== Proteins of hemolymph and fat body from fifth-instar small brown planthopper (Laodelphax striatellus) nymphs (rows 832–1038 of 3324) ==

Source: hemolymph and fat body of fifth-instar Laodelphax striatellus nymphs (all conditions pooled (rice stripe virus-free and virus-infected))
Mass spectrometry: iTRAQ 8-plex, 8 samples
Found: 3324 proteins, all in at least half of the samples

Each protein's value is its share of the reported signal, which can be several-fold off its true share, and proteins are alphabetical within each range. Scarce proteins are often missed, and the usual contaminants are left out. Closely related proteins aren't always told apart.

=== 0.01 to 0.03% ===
Cluster-10083.0 (XP_022201585.1 cold shock domain-containing protein E1) from Nilaparvata lugens
Cluster-10432.1 (XP_022104628.1 T-complex protein 1 subunit epsilon-like) from Acanthaster planci
Cluster-10466.1 (ELR16465.1 RNA recognition motif domain containing protein) from Acanthamoeba castellanii
Cluster-10971.0 (KJE95281.1 septin 9) from Capsaspora owczarzaki
Cluster-11296.1 (XP_021339519.1 40S ribosomal protein S13-like) from Mizuhopecten yessoensis
Cluster-11682.3 (XP_022203222.1 RUN and FYVE domain-containing protein 2) from Nilaparvata lugens
Cluster-11841.0 (XP_022205450.1 40S ribosomal protein S19) from Nilaparvata lugens
Cluster-12643.0 (KFM69604.1 Inorganic pyrophosphatase, partial) from Stegodyphus mimosarum
Cluster-12719.0 (XP_017476812.1 PREDICTED: plasma membrane ATPase-like) from Rhagoletis zephyria
Cluster-1662.0 (XP_014157354.1 1-..5-phosphoribosyl..-5-[..5-phosphoribosylamino..methylideneamino] imidazole-4-carboxamide isomerase) from Sphaeroforma arctica
Cluster-1724.0 (XP_011670611.1 PREDICTED: proteasome subunit alpha type-1) from Strongylocentrotus purpuratus
Cluster-1787.0 (EDV21572.1 expressed hypothetical protein) from Trichoplax adhaerens
Cluster-1894.0 (AAN73380.1 ribosomal protein L19, partial) from Branchiostoma lanceolatum
Cluster-1970.0 (XP_022196670.1 stromal interaction molecule homolog) from Nilaparvata lugens
Cluster-1977.0 (XP_004353683.1 acetylCoA acetyltransferase, mitochondrial, putative) from Acanthamoeba castellanii
Cluster-2249.0 (XP_022204304.1 ADP-ribosylation factor) from Nilaparvata lugens
Cluster-2267.0 (XP_014288627.1 malectin) from Halyomorpha halys
Cluster-2741.0 (XP_015119412.1 PREDICTED: nuclear migration protein nudC isoform X2) from Diachasma alloeum
Cluster-2814.0 (KCV71181.1 electron transfer flavoprotein alpha subunit) from Fonticula alba
Cluster-2931.1 (XP_022202266.1 proliferating cell nuclear antigen-like) from Nilaparvata lugens
Cluster-3820.0 (AQP31332.1 heat shock protein cognate 70-3) from Laodelphax striatellus
Cluster-3826.0 (EDW77475.1 uncharacterized protein Dwil_GK18068) from Drosophila willistoni
Cluster-4361.0 (XP_022204033.1 LOW QUALITY PROTEIN: probable glycosidase crf1, partial) from Nilaparvata lugens
Cluster-4693.0 (XP_004343476.1 proteasome subunit alpha type 7) from Capsaspora owczarzaki
Cluster-5072.0 (XP_022190625.1 mitotic checkpoint protein BUB3.1-like) from Nilaparvata lugens
Cluster-5244.0 (BAN20249.1 ribosomal protein S9) from Riptortus pedestris
Cluster-5831.1 (XP_015762204.1 PREDICTED: eukaryotic translation initiation factor 3 subunit C-like) from Acropora digitifera
Cluster-5834.0 (CBY30450.1 unnamed protein product) from Oikopleura dioica
Cluster-5931.0 (PAV67227.1 hypothetical protein WR25_02352) from Diploscapter pachys
Cluster-6151.0 (NP_001295835.1 tropomyosin) from Crassostrea gigas
Cluster-669.0 (XP_006822958.1 PREDICTED: 40S ribosomal protein S4, X isoform-like) from Saccoglossus kowalevskii
Cluster-6769.0 (PRP87348.1 hypothetical protein PROFUN_01610) from Planoprotostelium fungivorum
Cluster-6838.0 (ETO16250.1 hypothetical protein RFI_21107) from Reticulomyxa filosa
Cluster-7043.0 (ABR23401.1 40S ribosomal protein S10) from Ornithodoros parkeri
Cluster-713.0 (CEP02512.1 hypothetical protein PBRA_009096) from Plasmodiophora brassicae
Cluster-7155.0 (XP_022193444.1 uncharacterized protein LOC111051277 isoform X2) from Nilaparvata lugens
Cluster-7355.0 (XP_022310007.1 acyl-CoA-binding protein-like) from Crassostrea virginica
Cluster-7383.0 (XP_011569117.1 PREDICTED: 40S ribosomal protein S25) from Plutella xylostella
Cluster-7591.10059 (KRT84708.1 ADP ribosylation factor) from Oryctes borbonicus
Cluster-7591.10215 (XP_022190949.1 GDP-Man:Man..3..GlcNAc..2..-PP-Dol alpha-1,2-mannosyltransferase) from Nilaparvata lugens
Cluster-7591.10503 (XP_022191223.1 tyrosine-protein kinase Src42A isoform X2) from Nilaparvata lugens
Cluster-7591.10661 (XP_022196210.1 40S ribosomal protein S29) from Nilaparvata lugens
Cluster-7591.10706 (AGJ84698.1 26S proteasome non-ATPase regulatory subunit 8) from Laodelphax striatellus
Cluster-7591.10784 (XP_022200601.1 probable methylcrotonoyl-CoA carboxylase beta chain, mitochondrial) from Nilaparvata lugens
Cluster-7591.10956 (XP_022185449.1 39S ribosomal protein L16, mitochondrial) from Nilaparvata lugens
Cluster-7591.10985 (APA33944.1 seminal fluid protein) from Nilaparvata lugens
Cluster-7591.11232 (XP_022198372.1 40S ribosomal protein S12) from Nilaparvata lugens
Cluster-7591.11246 (XP_022190595.1 probable NADH dehydrogenase [ubiquinone] flavoprotein 2, mitochondrial) from Nilaparvata lugens
Cluster-7591.11274 (XP_022201412.1 DNA ligase 1-like) from Nilaparvata lugens
Cluster-7591.11309 (EEB18887.1 vacuolar sorting protein 4A, putative) from Pediculus humanus
Cluster-7591.11315 (XP_022207206.1 NADH dehydrogenase [ubiquinone] 1 beta subcomplex subunit 6) from Nilaparvata lugens
Cluster-7591.11376 (ASL04981.1 cathepsin l) from Nilaparvata lugens
Cluster-7591.11516 (XP_022187896.1 ganglioside-induced differentiation-associated protein 1-like) from Nilaparvata lugens
Cluster-7591.11520 (XP_022199566.1 dynamin isoform X8) from Nilaparvata lugens
Cluster-7591.11531 (XP_022196691.1 myosin regulatory light chain 2) from Nilaparvata lugens
Cluster-7591.11540 (XP_022203218.1 26S proteasome non-ATPase regulatory subunit 13-like) from Nilaparvata lugens
Cluster-7591.11628 (XP_022204270.1 12 kDa FK506-binding protein-like) from Nilaparvata lugens
Cluster-7591.11635 (XP_022201184.1 eukaryotic translation initiation factor 4 gamma 2-like) from Nilaparvata lugens
Cluster-7591.11655 (XP_022200478.1 uncharacterized protein LOC111057360 isoform X1) from Nilaparvata lugens
Cluster-7591.11669 (APA33959.1 seminal fluid protein) from Nilaparvata lugens
Cluster-7591.11701 (XP_022191516.1 histidine triad nucleotide-binding protein 1) from Nilaparvata lugens
Cluster-7591.11724 (XP_022196520.1 uncharacterized protein LOC111053893) from Nilaparvata lugens
Cluster-7591.11811 (XP_022192025.1 inorganic pyrophosphatase) from Nilaparvata lugens
Cluster-7591.11823 from Nilaparvata lugens
Cluster-7591.11867 (XP_022204915.1 putative protein TPRXL) from Nilaparvata lugens
Cluster-7591.11966 (XP_022184620.1 eukaryotic peptide chain release factor subunit 1 isoform X1) from Nilaparvata lugens
Cluster-7591.11992 (XP_022190852.1 V-type proton ATPase subunit E) from Nilaparvata lugens
Cluster-7591.12064 (XP_022187407.1 xaa-Pro aminopeptidase ApepP) from Nilaparvata lugens
Cluster-7591.12072 (XP_022192695.1 arginine--tRNA ligase, cytoplasmic) from Nilaparvata lugens
Cluster-7591.12097 (XP_022206510.1 sodium- and chloride-dependent GABA transporter ine-like) from Nilaparvata lugens
Cluster-7591.12226 (XP_022197574.1 protein sel-1 homolog 1-like) from Nilaparvata lugens
Cluster-7591.12236 (XP_022192382.1 ras-related protein Rab-5C, partial) from Nilaparvata lugens
Cluster-7591.12330 (XP_022184409.1 nuclear protein localization protein 4 homolog) from Nilaparvata lugens
Cluster-7591.12453 (XP_022189615.1 39S ribosomal protein L20, mitochondrial-like) from Nilaparvata lugens
Cluster-7591.12566 (XP_022190814.1 phosphatidylinositol transfer protein alpha isoform) from Nilaparvata lugens
Cluster-7591.12636 (AQS60670.1 lysosomal alpha-glucosidase) from Sogatella furcifera
Cluster-7591.12718 (XP_022207887.1 importin-5 isoform X1) from Nilaparvata lugens
Cluster-7591.12754 (AMZ00355.1 Ras superfamily small GTPase) from Nilaparvata lugens
Cluster-7591.12759 (XP_021348934.1 histone H2A.V) from Mizuhopecten yessoensis
Cluster-7591.12805 (XP_022204375.1 85..88 kDa calcium-independent phospholipase A2-like) from Nilaparvata lugens
Cluster-7591.13086 (XP_014281096.1 cullin-4A isoform X2) from Halyomorpha halys
Cluster-7591.13095 (XP_022189013.1 clavesin-1-like isoform X1) from Nilaparvata lugens
Cluster-7591.13168 (XP_022189963.1 tafazzin homolog) from Nilaparvata lugens
Cluster-7591.13265 (XP_022189011.1 clavesin-1-like) from Nilaparvata lugens
Cluster-7591.13359 (XP_022188386.1 tripeptidyl-peptidase 2) from Nilaparvata lugens
Cluster-7591.13584 (XP_022205865.1 vacuole membrane protein 1-like) from Nilaparvata lugens
Cluster-7591.13591 from Nilaparvata lugens
Cluster-7591.13744 (AMY96245.1 hypothetical protein) from Nilaparvata lugens
Cluster-7591.13830 (XP_022208055.1 solute carrier family 35 member F6-like) from Nilaparvata lugens
Cluster-7591.14086 (AIN44114.1 ATP-binding cassette sub-family G member 4-like protein) from Laodelphax striatellus
Cluster-7591.14577 (AQS60668.1 neutral alpha-glucosidase AB) from Sogatella furcifera
Cluster-7591.14707 (XP_022203177.1 zinc finger RNA-binding protein) from Nilaparvata lugens
Cluster-7591.14742 (XP_022198779.1 fatty-acid amide hydrolase 2-A-like isoform X4) from Nilaparvata lugens
Cluster-7591.15034 (PNF18238.1 Non-specific lipid-transfer protein) from Cryptotermes secundus
Cluster-7591.15069 (XP_022202191.1 phosphatidate phosphatase LPIN2-like isoform X3) from Nilaparvata lugens
Cluster-7591.15176 (XP_014294597.1 glutamine synthetase isoform X3) from Halyomorpha halys
Cluster-7591.15183 (XP_022185409.1 tubulin-specific chaperone D) from Nilaparvata lugens
Cluster-7591.15277 (APA33964.1 seminal fluid protein) from Nilaparvata lugens
Cluster-7591.15551 (XP_022186655.1 LOW QUALITY PROTEIN: nucleobindin-2) from Nilaparvata lugens
Cluster-7591.15581 (XP_022201528.1 tax1-binding protein 1 homolog) from Nilaparvata lugens
Cluster-7591.15713 (XP_022200519.1 cleft lip and palate transmembrane protein 1 homolog) from Nilaparvata lugens
Cluster-7591.15726 (XP_022192934.1 synaptic vesicle membrane protein VAT-1 homolog-like) from Nilaparvata lugens
Cluster-7591.15738 (XP_022204075.1 26S proteasome non-ATPase regulatory subunit 11) from Nilaparvata lugens
Cluster-7591.15901 (XP_021918074.1 protein transport protein Sec23A isoform X3) from Zootermopsis nevadensis
Cluster-7591.16080 (XP_023955235.1 LOW QUALITY PROTEIN: carnitine O-acetyltransferase-like) from Bicyclus anynana
Cluster-7591.16131 (XP_022187911.1 protein-glutamate O-methyltransferase-like) from Nilaparvata lugens
Cluster-7591.16312 (XP_014485270.1 PREDICTED: casein kinase II subunit beta isoform X1) from Dinoponera quadriceps
Cluster-7591.16326 (XP_014244480.1 dmX-like protein 2 isoform X3) from Cimex lectularius
Cluster-7591.16356 (XP_021918430.1 ADP-ribosylation factor GTPase-activating protein 2 isoform X2) from Zootermopsis nevadensis
Cluster-7591.16573 (XP_019870714.1 PREDICTED: LOW QUALITY PROTEIN: E3 ubiquitin-protein ligase HECTD1) from Aethina tumida
Cluster-7591.16640 (XP_022198925.1 talin-1 isoform X1) from Nilaparvata lugens
Cluster-7591.16731 (XP_022186291.1 transcription elongation regulator 1-like) from Nilaparvata lugens
Cluster-7591.16770 (ALU11321.1 ribosomal protein S6 kinase) from Nilaparvata lugens
Cluster-7591.17169 (XP_022190883.1 ATP-dependent RNA helicase DBP2) from Nilaparvata lugens
Cluster-7591.17211 (XP_022192772.1 programmed cell death protein 4) from Nilaparvata lugens
Cluster-7591.17701 (XP_022201674.1 signal recognition particle receptor subunit beta) from Nilaparvata lugens
Cluster-7591.17739 (XP_022197815.1 putative cystathionine gamma-lyase 2) from Nilaparvata lugens
Cluster-7591.17919 (XP_022194878.1 isocitrate dehydrogenase) from Nilaparvata lugens
Cluster-7591.17970 (XP_023711697.1 calcium-transporting ATPase type 2C member 1 isoform X1) from Cryptotermes secundus
Cluster-7591.17973 (XP_022186683.1 eukaryotic translation initiation factor 2A) from Nilaparvata lugens
Cluster-7591.18115 (XP_022205360.1 probable H..ACA ribonucleoprotein complex subunit 1) from Nilaparvata lugens
Cluster-7591.18152 (XP_022187635.1 nuclear pore complex protein Nup133) from Nilaparvata lugens
Cluster-7591.18328 (XP_019874850.1 PREDICTED: ATP-dependent RNA helicase dbp2-like isoform X3) from Aethina tumida
Cluster-7591.18377 (XP_022206552.1 LOW QUALITY PROTEIN: neurochondrin homolog) from Nilaparvata lugens
Cluster-7591.18668 (XP_022203511.1 N-alpha-acetyltransferase 15, NatA auxiliary subunit-like, partial) from Nilaparvata lugens
Cluster-7591.18884 (XP_022184492.1 46 kDa FK506-binding nuclear protein) from Nilaparvata lugens
Cluster-7591.18954 (XP_022189077.1 cytoplasmic dynein 1 intermediate chain isoform X7) from Nilaparvata lugens
Cluster-7591.18983 (XP_022190443.1 proton-coupled amino acid transporter-like protein CG1139 isoform X2) from Nilaparvata lugens
Cluster-7591.19079 (PNF31277.1 Nuclear pore complex protein Nup205) from Cryptotermes secundus
Cluster-7591.19101 (XP_022196433.1 la protein homolog) from Nilaparvata lugens
Cluster-7591.19153 (XP_022188299.1 plexin-A1) from Nilaparvata lugens
Cluster-7591.19529 (XP_021939254.1 serine..threonine-protein kinase Tao isoform X1) from Zootermopsis nevadensis
Cluster-7591.19743 (XP_022202333.1 coronin-1A) from Nilaparvata lugens
Cluster-7591.19750 (KPJ06437.1 TIM21-like protein, mitochondrial) from Papilio machaon
Cluster-7591.19883 (XP_022207872.1 metaxin-1-like) from Nilaparvata lugens
Cluster-7591.20054 (XP_022184047.1 uncharacterized protein LOC111043407) from Nilaparvata lugens
Cluster-7591.20068 (XP_022196059.1 constitutive coactivator of PPAR-gamma-like protein 1) from Nilaparvata lugens
Cluster-7591.20200 (XP_022189336.1 cell division cycle 5-like protein) from Nilaparvata lugens
Cluster-7591.20273 (XP_022196089.1 dual specificity mitogen-activated protein kinase kinase 6) from Nilaparvata lugens
Cluster-7591.20350 (XP_022188517.1 inositol 1,4,5-trisphosphate receptor) from Nilaparvata lugens
Cluster-7591.20815 (XP_022206323.1 collagen alpha-1..III.. chain-like, partial) from Nilaparvata lugens
Cluster-7591.21268 (AGE12616.1 Dicer 2) from Laodelphax striatellus
Cluster-7591.21296 (XP_022198044.1 sarcolemmal membrane-associated protein) from Nilaparvata lugens
Cluster-7591.21559 (XP_022203199.1 protein PTCD3 homolog, mitochondrial-like) from Nilaparvata lugens
Cluster-7591.21753 (XP_023704325.1 protein strawberry notch) from Cryptotermes secundus
Cluster-7591.22006 (XP_015793606.1 PREDICTED: 40S ribosomal protein S21-like) from Tetranychus urticae
Cluster-7591.22551 (XP_022193159.1 nuclear pore complex protein Nup155-like) from Nilaparvata lugens
Cluster-7591.22563 (XP_022192475.1 calcium-binding mitochondrial carrier protein SCaMC-2-A isoform X5) from Nilaparvata lugens
Cluster-7591.22629 (XP_021929193.1 probable glutamine-dependent NAD..+.. synthetase) from Zootermopsis nevadensis
Cluster-7591.23456 (XP_022328945.1 proteasome subunit alpha type-6-like) from Crassostrea virginica
Cluster-7591.2362 (XP_022189441.1 coatomer subunit epsilon) from Nilaparvata lugens
Cluster-7591.23879 (AQM57056.1 cytochrome P450 CYP4DC1, partial) from Sogatella furcifera
Cluster-7591.2556 (XP_022185361.1 probable 28S ribosomal protein S25, mitochondrial) from Nilaparvata lugens
Cluster-7591.2714 (XP_022192152.1 endoplasmic reticulum metallopeptidase 1-like) from Nilaparvata lugens
Cluster-7591.3117 (XP_022193344.1 mitochondrial carnitine..acylcarnitine carrier protein) from Nilaparvata lugens
Cluster-7591.3204 (XP_022201491.1 elongation of very long chain fatty acids protein 6) from Nilaparvata lugens
Cluster-7591.3493 (XP_022201686.1 transport and Golgi organization protein 1-like, partial) from Nilaparvata lugens
Cluster-7591.3591 (XP_022204541.1 protein yellow) from Nilaparvata lugens
Cluster-7591.3960 (XP_022191380.1 short-chain specific acyl-CoA dehydrogenase, mitochondrial-like isoform X1) from Nilaparvata lugens
Cluster-7591.4284 (XP_014289024.1 probable peroxisomal acyl-coenzyme A oxidase 1) from Halyomorpha halys
Cluster-7591.5026 (XP_022193300.1 thioredoxin domain-containing protein) from Nilaparvata lugens
Cluster-7591.5030 (XP_022184950.1 C2 domain-containing protein 2-like) from Nilaparvata lugens
Cluster-7591.5102 (XP_021922273.1 erlin-1-like) from Zootermopsis nevadensis
Cluster-7591.5574 (XP_022189148.1 eukaryotic translation initiation factor 3 subunit D) from Nilaparvata lugens
Cluster-7591.6312 (XP_022193419.1 tetratricopeptide repeat protein 14 isoform X3) from Nilaparvata lugens
Cluster-7591.6550 (XP_011174290.1 PREDICTED: casein kinase I isoform alpha isoform X1) from Solenopsis invicta
Cluster-7591.6670 (AMZ00346.1 Ras superfamily small GTPase Rab18) from Nilaparvata lugens
Cluster-7591.6752 (XP_022189531.1 phosphoribosyl pyrophosphate synthase-associated protein 2) from Nilaparvata lugens
Cluster-7591.7042 (XP_022189923.1 protein odr-4 homolog) from Nilaparvata lugens
Cluster-7591.7108 (BAJ83477.1 phenylalanine-tryptophan hydroxylase) from Gryllus bimaculatus
Cluster-7591.7295 (XP_022201623.1 translation initiation factor eIF-2B subunit delta) from Nilaparvata lugens
Cluster-7591.7296 (XP_022191467.1 dephospho-CoA kinase domain-containing protein-like) from Nilaparvata lugens
Cluster-7591.7563 (XP_014261753.1 proton-coupled amino acid transporter-like protein CG1139 isoform X1) from Cimex lectularius
Cluster-7591.7789 (KCV68506.1 ADP,ATP carrier protein) from Fonticula alba
Cluster-7591.7870 (XP_022201091.1 UDP-glucose 4-epimerase-like) from Nilaparvata lugens
Cluster-7591.8077 (XP_022191689.1 eukaryotic translation initiation factor 3 subunit L) from Nilaparvata lugens
Cluster-7591.8080 (XP_022192397.1 transferrin) from Nilaparvata lugens
Cluster-7591.8088 (XP_022198573.1 ethanolamine kinase 1-like) from Nilaparvata lugens
Cluster-7591.8543 (BAN21234.1 rab gdp-dissociation inhibitor) from Riptortus pedestris
Cluster-7591.8707 (XP_022193567.1 phospholipase ABHD3) from Nilaparvata lugens
Cluster-7591.8730 (XP_022186114.1 proteasome subunit alpha type-6-like isoform X1) from Nilaparvata lugens
Cluster-7591.9078 (XP_022201537.1 peroxiredoxin-6) from Nilaparvata lugens
Cluster-7591.9111 (XP_022192186.1 lysophospholipid acyltransferase 5-like isoform X3) from Nilaparvata lugens
Cluster-7591.9190 (XP_022187266.1 pyruvate dehydrogenase ..acetyl-transferring.. kinase, mitochondrial) from Nilaparvata lugens
Cluster-7591.9222 (XP_022188152.1 uncharacterized protein LOC111046819) from Nilaparvata lugens
Cluster-7591.9295 (XP_022193966.1 39S ribosomal protein L15, mitochondrial) from Nilaparvata lugens
Cluster-7591.9327 (APA33988.1 seminal fluid protein) from Nilaparvata lugens
Cluster-7591.9553 (EEZ98209.1 Coatomer subunit beta-like Protein) from Tribolium castaneum
Cluster-7591.9668 (XP_022185059.1 endoplasmic reticulum lectin 1 isoform X1) from Nilaparvata lugens
Cluster-7591.9803 (PNF15589.1 T-complex protein 1 subunit zeta) from Cryptotermes secundus
Cluster-7591.9881 (XP_022198510.1 proton-coupled amino acid transporter-like protein pathetic isoform X3) from Nilaparvata lugens
Cluster-808.0 (XP_001747850.1 hypothetical protein) from Monosiga brevicollis
Cluster-8279.0 (KNC76925.1 26S protease regulatory subunit 6A) from Sphaeroforma arctica
Cluster-8340.0 (XP_014151445.1 acetolactate synthase, mitochondrial) from Sphaeroforma arctica
Cluster-8388.0 (XP_022204389.1 probable T-complex protein 1 subunit eta) from Nilaparvata lugens
Cluster-8552.0 (XP_004342050.1 HAD hydrolase, family IIA subfamily protein) from Acanthamoeba castellanii
Cluster-8672.1 (XP_022913980.1 hydroxymethylglutaryl-CoA synthase 1) from Onthophagus taurus
Cluster-9103.0 (KHN88739.1 Cytosolic non-specific dipeptidase) from Toxocara canis
Cluster-9230.0 (XP_004349428.2 dihydrolipoamide succinyltransferase, partial) from Capsaspora owczarzaki
Cluster-9249.0 (XP_002783366.1 Elongation factor, putative) from Perkinsus marinus
Cluster-9276.1 (XP_022188168.1 MICOS complex subunit MIC13 homolog QIL1) from Nilaparvata lugens
Cluster-9392.0 (XP_014771596.1 PREDICTED: spermidine synthase-like) from Octopus bimaculoides
Cluster-9397.0 (XP_022195792.1 trichohyalin-like, partial) from Nilaparvata lugens
Cluster-944.0 (ACD65140.1 putative 40S ribosomal protein RPS7, partial) from Phoronis muelleri
Cluster-9566.0 (XP_001641093.1 predicted protein) from Nematostella vectensis
Cluster-9607.0 (XP_784884.2 PREDICTED: importin subunit alpha-7 isoform X2) from Strongylocentrotus purpuratus
Cluster-9713.0 (CEM05456.1 unnamed protein product) from Vitrella brassicaformis